# PP_3019 – Carbon-nitrogen hydrolase family protein, Pseudomonas putida

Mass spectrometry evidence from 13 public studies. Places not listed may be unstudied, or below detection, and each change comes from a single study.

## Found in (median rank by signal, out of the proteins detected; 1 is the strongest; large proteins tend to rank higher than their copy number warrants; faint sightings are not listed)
- cultured cells; no. 1100 of 2000 (13 studies, middle half 990 to 1200)

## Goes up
- p-coumarate added to D-alanine and L-malate vs D-alanine and L-malate alone, in engineered Pseudomonas putida KT2440 strain grown in M9 minimal medium: 2.5x (n=3)
- 24 h vs 8 h in deepwell plates, in Pseudomonas putida KT2440 engineered strain 2595: 1.8x (n=3)
- 24 h vs 8 h in tubes, in Pseudomonas putida KT2440 engineered strain 2595: 1.7x (n=3)
- 48 h vs 8 h in tubes, in Pseudomonas putida KT2440 engineered strain 2595: 3.1x (n=3)
- CRISPRi PP_0368+PP_0751+PP_4189 vs control strain, in Pseudomonas putida KT2440 CRISPRi strains engineered for isoprenol production: 1.7x (n=3)

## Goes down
- L-malate added to D-alanine vs D-alanine alone, in engineered Pseudomonas putida KT2440 strain grown in M9 minimal medium: 2.6x (n=3)
- acetate vs glucose as carbon source, in Pseudomonas putida KT2440 wild-type strain cultures: 5.1x (n=3)
- evolved strain LSM1 vs parental strain JE3692, both in glucose minimal medium, in cells of engineered Pseudomonas putida KT2440 strains: 3.3x (n=4)
- evolved strain LSM1 vs parental strain JE3692, both in high sugar mixture medium, in cells of engineered Pseudomonas putida KT2440 strains: 2.6x (n=4)
- CRISPRi PP_0814+PP_0815+PP_1506 vs control strain, in Pseudomonas putida KT2440 CRISPRi strains engineered for isoprenol production: 1.7x (n=3)